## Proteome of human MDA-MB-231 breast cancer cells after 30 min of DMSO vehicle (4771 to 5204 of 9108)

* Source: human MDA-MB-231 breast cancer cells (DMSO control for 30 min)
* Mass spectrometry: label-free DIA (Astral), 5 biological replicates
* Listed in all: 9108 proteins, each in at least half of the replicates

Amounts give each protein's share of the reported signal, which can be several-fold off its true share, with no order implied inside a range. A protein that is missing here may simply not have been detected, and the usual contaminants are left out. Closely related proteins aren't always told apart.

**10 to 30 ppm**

| Gene | Description |
| --- | --- |
| AAK1 | AP2-associated protein kinase 1 |
| AARS2 | Alanine--tRNA ligase, mitochondrial |
| ABCB10 | ATP-binding cassette sub-family B member 10, mitochondrial |
| ABHD17B | Alpha/beta hydrolase domain-containing protein 17B |
| ACAP2 | Arf-GAP with coiled-coil, ANK repeat and PH domain-containing protein 2 |
| ACOT8 | Acyl-coenzyme A thioesterase 8 |
| ACTR5 | Actin-related protein 5 |
| ADGRG1 | Adhesion G-protein coupled receptor G1 |
| AFF4 | AF4/FMR2 family member 4 |
| AGPAT5 | 1-acyl-sn-glycerol-3-phosphate acyltransferase epsilon |
| AGRN | Agrin |
| AGTPBP1 | Cytosolic carboxypeptidase 1 |
| AKAP11 | A-kinase anchor protein 11 |
| ALDH4A1 | Delta-1-pyrroline-5-carboxylate dehydrogenase, mitochondrial |
| ALKBH3 | Alpha-ketoglutarate-dependent dioxygenase alkB homolog 3 |
| ANKIB1 | Ankyrin repeat and IBR domain-containing protein 1 |
| ANKRD13A | Ankyrin repeat domain-containing protein 13A |
| ARHGAP45 | Rho GTPase-activating protein 45 |
| ARHGEF16 | Rho guanine nucleotide exchange factor 16 |
| ARHGEF17 | Rho guanine nucleotide exchange factor 17 |
| ARID2 | AT-rich interactive domain-containing protein 2 |
| ARMCX1 | Armadillo repeat-containing X-linked protein 1 |
| ATF7 | Cyclic AMP-dependent transcription factor ATF-7 |
| ATG101 | Autophagy-related protein 101 |
| ATP11B | Phospholipid-transporting ATPase IF |
| ATXN1 | Ataxin-1 |
| B3GAT3 | Galactosylgalactosylxylosylprotein 3-beta-glucuronosyltransferase 3 |
| BCAM | Basal cell adhesion molecule |
| BCKDK | Branched-chain alpha-ketoacid dehydrogenase kinase |
| BCL7B | B-cell CLL/lymphoma 7 protein family member B |
| BCL9L | B-cell CLL/lymphoma 9-like protein |
| BLOC1S2 | Biogenesis of lysosome-related organelles complex 1 subunit 2 |
| BMI1 | Polycomb complex protein BMI-1 |
| BMP2K | BMP-2-inducible protein kinase |
| BORCS6 | BLOC-1-related complex subunit 6 |
| BORCS7 | BLOC-1-related complex subunit 7 |
| BPNT2 | Golgi-resident adenosine 3',5'-bisphosphate 3'-phosphatase |
| BUD13 | BUD13 homolog |
| C14orf119 | Uncharacterized protein C14orf119 |
| C3orf38 | Uncharacterized protein C3orf38 |
| CA12 | Carbonic anhydrase 12 |
| CACHD1 | VWFA and cache domain-containing protein 1 |
| CACTIN | Splicing factor Cactin |
| CACUL1 | CDK2-associated and cullin domain-containing protein 1 |
| CANT1 | Soluble calcium-activated nucleotidase 1 |
| CASP2 | Caspase-2 |
| CCDC51 | Mitochondrial potassium channel |
| CCN2 | CCN family member 2 |
| CCNB2 | G2/mitotic-specific cyclin-B2 |
| CCNT1 | Cyclin-T1 |
| CCRL2 | C-C chemokine receptor-like 2 |
| CD274 | Programmed cell death 1 ligand 1 |
| CD302 | CD302 antigen |
| CD320 | CD320 antigen |
| CD55 | Complement decay-accelerating factor |
| CDC42EP3 | Cdc42 effector protein 3 |
| CDCA5 | Sororin |
| CDK5RAP2 | CDK5 regulatory subunit-associated protein 2 |
| CDKAL1 | Threonylcarbamoyladenosine tRNA methylthiotransferase |
| CDKN2C | Cyclin-dependent kinase 4 inhibitor C |
| CENPB | Major centromere autoantigen B |
| CENPQ | Centromere protein Q |
| CEP78 | Centrosomal protein of 78 kDa |
| CEP85 | Centrosomal protein of 85 kDa |
| CHAF1B | Chromatin assembly factor 1 subunit B |
| CHCHD2 | Coiled-coil-helix-coiled-coil-helix domain-containing protein 2 |
| CHD8 | Chromodomain-helicase-DNA-binding protein 8 |
| CHST14 | Carbohydrate sulfotransferase 14 |
| CLCC1 | Chloride channel CLIC-like protein 1 |
| CLCN3 | H(+)/Cl(-) exchange transporter 3 |
| CLK1 | Dual specificity protein kinase CLK1 |
| CLK3 | Dual specificity protein kinase CLK3 |
| CMC1 | COX assembly mitochondrial protein homolog |
| COA4 | Cytochrome c oxidase assembly factor 4 homolog, mitochondrial |
| COL1A1 | Collagen alpha-1(I) chain |
| COMMD7 | COMM domain-containing protein 7 |
| CORO2A | Coronin-2A |
| COX16 | Cytochrome c oxidase assembly protein COX16 homolog, mitochondrial |
| COX19 | Cytochrome c oxidase assembly protein COX19 |
| CP | Ceruloplasmin |
| CPA4 | Carboxypeptidase A4 |
| CRELD1 | Protein disulfide isomerase CRELD1 |
| CRYBG1 | Beta/gamma crystallin domain-containing protein 1 |
| CSNK1G3 | Casein kinase I isoform gamma-3 |
| CUTC | Copper homeostasis protein cutC homolog |
| CYB561 | Transmembrane ascorbate-dependent reductase CYB561 |
| CYGB | Cytoglobin |
| CYP20A1 | Cytochrome P450 20A1 |
| CYSTM1 | Cysteine-rich and transmembrane domain-containing protein 1 |
| DAB2 | Disabled homolog 2 |
| DBR1 | Lariat debranching enzyme |
| DCAF1 | DDB1- and CUL4-associated factor 1 |
| DDX31 | ATP-dependent DNA helicase DDX31 |
| DDX55 | ATP-dependent RNA helicase DDX55 |
| DDX60 | Probable ATP-dependent RNA helicase DDX60 |
| DERPC | Decreased expression in renal and prostate cancer protein |
| DGUOK | Deoxyguanosine kinase, mitochondrial |
| DHX32 | Putative pre-mRNA-splicing factor ATP-dependent RNA helicase DHX32 |
| DHX37 | Probable ATP-dependent RNA helicase DHX37 |
| DMAC1 | Distal membrane-arm assembly complex protein 1 |
| DMAC2 | Distal membrane-arm assembly complex protein 2 |
| DMAC2L | ATP synthase subunit s, mitochondrial |
| DNAJC17 | DnaJ homolog subfamily C member 17 |
| DOCK1 | Dedicator of cytokinesis protein 1 |
| DPAGT1 | UDP-N-acetylglucosamine--dolichyl-phosphate N-acetylglucosaminephosphotransferase |
| DPY19L1 | Protein C-mannosyl-transferase DPY19L1 |
| DPYD | Dihydropyrimidine dehydrogenase [NADP(+)] |
| DSCC1 | Sister chromatid cohesion protein DCC1 |
| DTNBP1 | Dysbindin |
| DUSP11 | RNA/RNP complex-1-interacting phosphatase |
| ECD | Protein ecdysoneless homolog |
| ECSIT | Evolutionarily conserved signaling intermediate in Toll pathway, mitochondrial |
| EEF2K | Eukaryotic elongation factor 2 kinase |
| EFHD1 | EF-hand domain-containing protein D1 |
| EHD3 | EH domain-containing protein 3 |
| EIF1 | Eukaryotic translation initiation factor 1 |
| ELF1 | ETS-related transcription factor Elf-1 |
| EMC9 | ER membrane protein complex subunit 9 |
| ENDOG | Endonuclease G, mitochondrial |
| ENPP4 | Bis(5'-adenosyl)-triphosphatase ENPP4 |
| ERG28 | Ergosterol biosynthetic protein 28 homolog |
| ESAM | Endothelial cell-selective adhesion molecule |
| ESRRA | Steroid hormone receptor ERR1 |
| ETFDH | Electron transfer flavoprotein-ubiquinone oxidoreductase, mitochondrial |
| ETV6 | Transcription factor ETV6 |
| EVI5L | EVI5-like protein |
| EXD2 | Exonuclease 3'-5' domain-containing protein 2 |
| EXOC6 | Exocyst complex component 6 |
| FADS3 | Fatty acid desaturase 3 |
| FAM120C | Constitutive coactivator of PPAR-gamma-like protein 2 |
| FBXO22 | F-box only protein 22 |
| FBXO30 | F-box only protein 30 |
| FCHSD1 | F-BAR and double SH3 domains protein 1 |
| FHIT | Bis(5'-adenosyl)-triphosphatase |
| FIBP | Acidic fibroblast growth factor intracellular-binding protein |
| FKBP14 | Peptidyl-prolyl cis-trans isomerase FKBP14 |
| FMNL2 | Formin-like protein 2 |
| FN3K | Fructosamine-3-kinase |
| FSTL1 | Follistatin-related protein 1 |
| FZD2 | Frizzled-2 |
| GAK | Cyclin-G-associated kinase |
| GAS6 | Growth arrest-specific protein 6 |
| GATC | Glutamyl-tRNA(Gln) amidotransferase subunit C, mitochondrial |
| GGA1 | ADP-ribosylation factor-binding protein GGA1 |
| GINS1 | DNA replication complex GINS protein PSF1 |
| GLUL | Glutamine synthetase |
| GNAI1 | Guanine nucleotide-binding protein G(i) subunit alpha-1 |
| GNB1L | Guanine nucleotide-binding protein subunit beta-like protein 1 |
| GORAB | RAB6-interacting golgin |
| GORASP1 | Golgi reassembly-stacking protein 1 |
| GPR107 | Protein GPR107 |
| GPR108 | Protein GPR108 |
| GRAMD2B | GRAM domain-containing protein 2B |
| GSKIP | GSK3B-interacting protein |
| GTF2H3 | General transcription factor IIH subunit 3 |
| HARS2 | Histidine--tRNA ligase, mitochondrial |
| HAUS3 | HAUS augmin-like complex subunit 3 |
| HDHD2 | Haloacid dehalogenase-like hydrolase domain-containing protein 2 |
| HEATR5A | HEAT repeat-containing protein 5A |
| HECTD3 | E3 ubiquitin-protein ligase HECTD3 |
| HEMK2 | Methyltransferase HEMK2 |
| HERC2 | E3 ubiquitin-protein ligase HERC2 |
| HINT3 | Adenosine 5'-monophosphoramidase HINT3 |
| HLTF | Helicase-like transcription factor |
| HMGN5 | High mobility group nucleosome-binding domain-containing protein 5 |
| HMGXB4 | HMG domain-containing protein 4 |
| HNRNPCL1/HNRNPCL3/HNRNPCL4 | Heterogeneous nuclear ribonucleoprotein C-like 1 |
| ICE1 | Little elongation complex subunit 1 |
| IFT27 | Intraflagellar transport protein 27 homolog |
| INTS13 | Integrator complex subunit 13 |
| INTS4 | Integrator complex subunit 4 |
| INTS7 | Integrator complex subunit 7 |
| INTS9 | Integrator complex subunit 9 |
| IP6K1 | Inositol hexakisphosphate kinase 1 |
| IQSEC1 | IQ motif and SEC7 domain-containing protein 1 |
| IREB2 | Iron-responsive element-binding protein 2 |
| IRS2 | Insulin receptor substrate 2 |
| ISOC2 | Isochorismatase domain-containing protein 2 |
| ITFG1 | T-cell immunomodulatory protein |
| IVNS1ABP | Influenza virus NS1A-binding protein |
| KHDC4 | KH homology domain-containing protein 4 |
| KIAA0319L | Dyslexia-associated protein KIAA0319-like protein |
| KIAA0930 | Uncharacterized protein KIAA0930 |
| KIAA1143 | Uncharacterized protein KIAA1143 |
| KIF13A | Kinesin-like protein KIF13A |
| KIF20B | Kinesin-like protein KIF20B |
| KIF21A | Kinesin-like protein KIF21A |
| KIF3A | Kinesin-like protein KIF3A |
| KIRREL1 | Kin of IRRE-like protein 1 |
| KLC3 | Kinesin light chain 3 |
| KNSTRN | Small kinetochore-associated protein |
| LAMB2 | Laminin subunit beta-2 |
| LENG1 | Leukocyte receptor cluster member 1 |
| LHFPL2 | LHFPL tetraspan subfamily member 2 protein |
| LRSAM1 | E3 ubiquitin-protein ligase LRSAM1 |
| LSR | Lipolysis-stimulated lipoprotein receptor |
| LTBR | Tumor necrosis factor receptor superfamily member 3 |
| LYRM4 | LYR motif-containing protein 4 |
| MADD | MAP kinase-activating death domain protein |
| MAN1A2 | Mannosyl-oligosaccharide 1,2-alpha-mannosidase IB |
| MAOA | Amine oxidase [flavin-containing] A |
| MAP3K7 | Mitogen-activated protein kinase kinase kinase 7 |
| MAPKAP1 | Target of rapamycin complex 2 subunit MAPKAP1 |
| MARK3 | MAP/microtubule affinity-regulating kinase 3 |
| MASTL | Serine/threonine-protein kinase greatwall |
| MB | Myoglobin |
| MCUB | Calcium uniporter regulatory subunit MCUb, mitochondrial |
| MED22 | Mediator of RNA polymerase II transcription subunit 22 |
| MED23 | Mediator of RNA polymerase II transcription subunit 23 |
| MED25 | Mediator of RNA polymerase II transcription subunit 25 |
| METTL16 | RNA N(6)-adenosine-methyltransferase METTL16 |
| METTL5 | rRNA N(6)-adenosine-methyltransferase METTL5 |
| Mgu | Uroporphyrinogen-III synthase |
| MIB1 | E3 ubiquitin-protein ligase MIB1 |
| MICAL1 | [F-actin]-monooxygenase MICAL1 |
| MICALL1 | MICAL-like protein 1 |
| MINDY1 | Ubiquitin carboxyl-terminal hydrolase MINDY-1 |
| MIPEP | Mitochondrial intermediate peptidase |
| MKRN2 | E3 ubiquitin-protein ligase makorin-2 |
| MLX | Max-like protein X |
| MRC2 | C-type mannose receptor 2 |
| MRI1 | Methylthioribose-1-phosphate isomerase |
| MRM1 | rRNA methyltransferase 1, mitochondrial |
| MRPS21 | Small ribosomal subunit protein bS21m |
| MRPS33 | Small ribosomal subunit protein mS33 |
| MSANTD2 | Myb/SANT-like DNA-binding domain-containing protein 2 |
| MSH3 | DNA mismatch repair protein Msh3 |
| MTA3 | Metastasis-associated protein MTA3 |
| MTERF3 | Transcription termination factor 3, mitochondrial |
| MTMR6 | Phosphatidylinositol-3,5-bisphosphate 3-phosphatase MTMR6 |
| MX1 | Interferon-induced GTP-binding protein Mx1 |
| MYL1 | Myosin light chain 1/3, skeletal muscle isoform |
| MYLK | Myosin light chain kinase, smooth muscle |
| MYO10 | Unconventional myosin-X |
| MYO5B | Unconventional myosin-Vb |
| NAGA | Alpha-N-acetylgalactosaminidase |
| NBEAL1 | Neurobeachin-like protein 1 |
| NCKIPSD | NCK-interacting protein with SH3 domain |
| NCOR2 | Nuclear receptor corepressor 2 |
| NDFIP1 | NEDD4 family-interacting protein 1 |
| NDUFB5 | NADH dehydrogenase [ubiquinone] 1 beta subcomplex subunit 5, mitochondrial |
| NFKBIB | NF-kappa-B inhibitor beta |
| NLRP2 | NACHT, LRR and PYD domains-containing protein 2 |
| NME6 | Nucleoside diphosphate kinase 6 |
| NOA1 | Nitric oxide-associated protein 1 |
| NOL12 | Nucleolar protein 12 |
| NOL8 | Nucleolar protein 8 |
| NOP53 | Ribosome biogenesis protein NOP53 |
| NOTCH2 | Neurogenic locus notch homolog protein 2 |
| NSUN5 | 28S rRNA (cytosine-C(5))-methyltransferase |
| NTAN1 | Protein N-terminal asparagine amidohydrolase |
| NUP42 | Nucleoporin NUP42 |
| ORC3 | Origin recognition complex subunit 3 |
| OTUD7B | OTU domain-containing protein 7B |
| OXR1 | Oxidation resistance protein 1 |
| P3H2 | Prolyl 3-hydroxylase 2 |
| PAGE5 | P antigen family member 5 |
| PAK1 | Serine/threonine-protein kinase PAK 1 |
| PAM | Peptidyl-glycine alpha-amidating monooxygenase |
| PANK2 | Pantothenate kinase 2, mitochondrial |
| PAPOLG | Poly(A) polymerase gamma |
| PARD3B | Partitioning defective 3 homolog B |
| PARG | Poly(ADP-ribose) glycohydrolase |
| PARP12 | Protein mono-ADP-ribosyltransferase PARP12 |
| PCYOX1L | Prenylcysteine oxidase 1-like |
| PDCL | Phosducin-like protein |
| PDK2 | [Pyruvate dehydrogenase (acetyl-transferring)] kinase isozyme 2, mitochondrial |
| PEDS1 | Plasmanylethanolamine desaturase 1 |
| PEX11B | Peroxisomal membrane protein 11B |
| PFKFB4 | 6-phosphofructo-2-kinase/fructose-2,6-bisphosphatase 4 |
| PGGT1B | Geranylgeranyl transferase type-1 subunit beta |
| PGM2L1 | Glucose 1,6-bisphosphate synthase |
| PGS1 | CDP-diacylglycerol--glycerol-3-phosphate 3-phosphatidyltransferase, mitochondrial |
| PHF20L1 | PHD finger protein 20-like protein 1 |
| PHKG2 | Phosphorylase b kinase gamma catalytic chain, liver/testis isoform |
| PHLDA1 | Pleckstrin homology-like domain family A member 1 |
| PHLDB1 | Pleckstrin homology-like domain family B member 1 |
| PIGU | GPI-anchor transamidase component PIGU |
| PIK3CA | Phosphatidylinositol 4,5-bisphosphate 3-kinase catalytic subunit alpha isoform |
| PIP4P2 | Type 2 phosphatidylinositol 4,5-bisphosphate 4-phosphatase |
| PKP3 | Plakophilin-3 |
| PLCD1 | 1-phosphatidylinositol 4,5-bisphosphate phosphodiesterase delta-1 |
| PNPLA2 | Patatin-like phospholipase domain-containing protein 2 |
| POLB | DNA polymerase beta |
| POLR1H | DNA-directed RNA polymerase I subunit RPA12 |
| POMK | Protein O-mannose kinase |
| PPP1R21 | Protein phosphatase 1 regulatory subunit 21 |
| PRKAG1 | 5'-AMP-activated protein kinase subunit gamma-1 |
| PTCD1 | Pentatricopeptide repeat-containing protein 1, mitochondrial |
| PTGFRN | Prostaglandin F2 receptor negative regulator |
| PTPN9 | Tyrosine-protein phosphatase non-receptor type 9 |
| PTRH1 | Peptidyl-tRNA hydrolase |
| PYROXD2 | Pyridine nucleotide-disulfide oxidoreductase domain-containing protein 2 |
| RAB24 | Ras-related protein Rab-24 |
| RAB4B | Ras-related protein Rab-4B |
| RAD18 | E3 ubiquitin-protein ligase RAD18 |
| RAD51AP1 | RAD51-associated protein 1 |
| RALGAPB | Ral GTPase-activating protein subunit beta |
| RANBP9 | Ran-binding protein 9 |
| RAP1GAP2 | Rap1 GTPase-activating protein 2 |
| RAPGEF1 | Rap guanine nucleotide exchange factor 1 |
| RBM47 | RNA-binding protein 47 |
| RBM4B | RNA-binding protein 4B |
| RBSN | Rabenosyn-5 |
| RCL1 | RNA 3'-terminal phosphate cyclase-like protein |
| REEP6 | Receptor expression-enhancing protein 6 |
| RGL2 | Ral guanine nucleotide dissociation stimulator-like 2 |
| RHOF | Rho-related GTP-binding protein RhoF |
| RIOK1 | Serine/threonine-protein kinase RIO1 |
| RIOK3 | Serine/threonine-protein kinase RIO3 |
| RIT1 | GTP-binding protein Rit1 |
| RLIG1 | RNA ligase 1 |
| RMI2 | RecQ-mediated genome instability protein 2 |
| RNF123 | E3 ubiquitin-protein ligase RNF123 |
| RPAIN | RPA-interacting protein |
| RPP21 | Ribonuclease P protein subunit p21 |
| RRP36 | Ribosomal RNA processing protein 36 homolog |
| RSL24D1 | Probable ribosome biogenesis protein RLP24 |
| SACS | Sacsin |
| SAMD4B | Protein Smaug homolog 2 |
| SARDH | Sarcosine dehydrogenase, mitochondrial |
| SCFD2 | Sec1 family domain-containing protein 2 |
| SCO2 | Protein SCO2 homolog, mitochondrial |
| SDHD | Succinate dehydrogenase [ubiquinone] cytochrome b small subunit, mitochondrial |
| SEC14L1 | SEC14-like protein 1 |
| SECISBP2 | Selenocysteine insertion sequence-binding protein 2 |
| SERPING1 | Plasma protease C1 inhibitor |
| SETX | Probable helicase senataxin |
| SGPP1 | Sphingosine-1-phosphate phosphatase 1 |
| SHKBP1 | SH3KBP1-binding protein 1 |
| SLC12A2 | Solute carrier family 12 member 2 |
| SLC12A7 | Solute carrier family 12 member 7 |
| SLC25A12 | Electrogenic aspartate/glutamate antiporter SLC25A12, mitochondrial |
| SLC25A15 | Mitochondrial ornithine transporter 1 |
| SLC25A29 | Mitochondrial basic amino acids transporter |
| SLC30A9 | Proton-coupled zinc antiporter SLC30A9, mitochondrial |
| SLC35A3 | UDP-N-acetylglucosamine transporter |
| SLC35F2 | Solute carrier family 35 member F2 |
| SLC39A3 | Zinc transporter ZIP3 |
| SLC39A6 | Zinc transporter ZIP6 |
| SLC4A7 | Sodium bicarbonate cotransporter 3 |
| SLFN5 | Schlafen family member 5 |
| SMDT1 | Essential MCU regulator, mitochondrial |
| SMIM13 | Small integral membrane protein 13 |
| SMIM20 | Small integral membrane protein 20 |
| SORT1 | Sortilin |
| SP1 | Transcription factor Sp1 |
| SPDL1 | Protein Spindly |
| SPRYD7 | SPRY domain-containing protein 7 |
| STAT5B | Signal transducer and activator of transcription 5B |
| STEEP1 | STING ER exit protein |
| STOM | Stomatin |
| STX16 | Syntaxin-16 |
| SUDS3 | Sin3 histone deacetylase corepressor complex component SDS3 |
| SURF6 | Surfeit locus protein 6 |
| SYF2 | Pre-mRNA-splicing factor SYF2 |
| SYNE3 | Nesprin-3 |
| TAF6 | Transcription initiation factor TFIID subunit 6 |
| TAF8 | Transcription initiation factor TFIID subunit 8 |
| TBC1D10B | TBC1 domain family member 10B |
| TBC1D22A | TBC1 domain family member 22A |
| TBC1D22B | TBC1 domain family member 22B |
| TBC1D24 | TBC1 domain family member 24 |
| TBC1D25 | TBC1 domain family member 25 |
| TBXAS1 | Thromboxane-A synthase |
| TEAD3 | Transcriptional enhancer factor TEF-5 |
| TELO2 | Telomere length regulation protein TEL2 homolog |
| TEP1 | Telomerase protein component 1 |
| TFCP2 | Alpha-globin transcription factor CP2 |
| TFDP1 | Transcription factor Dp-1 |
| TGFBRAP1 | Transforming growth factor-beta receptor-associated protein 1 |
| THADA | tRNA (32-2'-O)-methyltransferase regulator THADA |
| TM7SF2 | Delta(14)-sterol reductase TM7SF2 |
| TMED8 | Protein TMED8 |
| TMEM209 | Transmembrane protein 209 |
| TMEM245 | Transmembrane protein 245 |
| TMEM65 | Transmembrane protein 65 |
| TMEM87B | Transmembrane protein 87B |
| TONSL | Tonsoku-like protein |
| TOP3A | DNA topoisomerase 3-alpha |
| TPD52L1 | Tumor protein D53 |
| TPRN | Taperin |
| TRAF3IP1 | TRAF3-interacting protein 1 |
| TRAPPC11 | Trafficking protein particle complex subunit 11 |
| TRIM2 | Tripartite motif-containing protein 2 |
| TRMT2A | tRNA (uracil-5-)-methyltransferase homolog A |
| TRPT1 | tRNA 2'-phosphotransferase 1 |
| TSC1 | Hamartin |
| TSEN34 | tRNA-splicing endonuclease subunit Sen34 |
| TSPAN9 | Tetraspanin-9 |
| TTC19 | Tetratricopeptide repeat protein 19, mitochondrial |
| TTC27 | Tetratricopeptide repeat protein 27 |
| TTL | Tubulin--tyrosine ligase |
| TUSC3 | Dolichyl-diphosphooligosaccharide--protein glycosyltransferase subunit TUSC3 |
| TXNRD3 | Thioredoxin reductase 3 |
| UBL7 | Ubiquitin-like protein 7 |
| UBN1 | Ubinuclein-1 |
| UBP1 | Upstream-binding protein 1 |
| UBR1 | E3 ubiquitin-protein ligase UBR1 |
| UNG | Uracil-DNA glycosylase |
| UQCC3 | Ubiquinol-cytochrome-c reductase complex assembly factor 3 |
| UQCC6 | Ubiquinol-cytochrome c reductase complex assembly factor 6 |
| URGCP | Up-regulator of cell proliferation |
| USP13 | Ubiquitin carboxyl-terminal hydrolase 13 |
| USP16 | Ubiquitin carboxyl-terminal hydrolase 16 |
| USP25 | Ubiquitin carboxyl-terminal hydrolase 25 |
| USP28 | Ubiquitin carboxyl-terminal hydrolase 28 |
| USP4 | Ubiquitin carboxyl-terminal hydrolase 4 |
| VEZT | Vezatin |
| VHL | von Hippel-Lindau disease tumor suppressor |
| VPS41 | Vacuolar protein sorting-associated protein 41 homolog |
| VPS72 | Vacuolar protein sorting-associated protein 72 homolog |
| VTI1B | Vesicle transport through interaction with t-SNAREs homolog 1B |
| WASH6P | WAS protein family homolog 6 |
| WDR13 | WD repeat-containing protein 13 |
| WDR47 | WD repeat-containing protein 47 |
| WDR62 | WD repeat-containing protein 62 |
| WIPI2 | WD repeat domain phosphoinositide-interacting protein 2 |
| WIZ | Protein Wiz |
| WWP2 | NEDD4-like E3 ubiquitin-protein ligase WWP2 |
| XYLB | Xylulose kinase |
| YRDC | Threonylcarbamoyl-AMP synthase |
| YTHDC2 | 3'-5' RNA helicase YTHDC2 |
| ZC3H7A | Zinc finger CCCH domain-containing protein 7A |
| ZC3H7B | Zinc finger CCCH domain-containing protein 7B |
| ZFAND3 | AN1-type zinc finger protein 3 |
| ZFYVE1 | Zinc finger FYVE domain-containing protein 1 |
| ZFYVE16 | Zinc finger FYVE domain-containing protein 16 |
| ZGPAT | Zinc finger CCCH-type with G patch domain-containing protein |
| ZKSCAN1 | Zinc finger protein with KRAB and SCAN domains 1 |
| ZMIZ1 | Zinc finger MIZ domain-containing protein 1 |
| ZNF148 | Zinc finger protein 148 |
| ZNF93 | Zinc finger protein 93 |
| ZNHIT2 | Zinc finger HIT domain-containing protein 2 |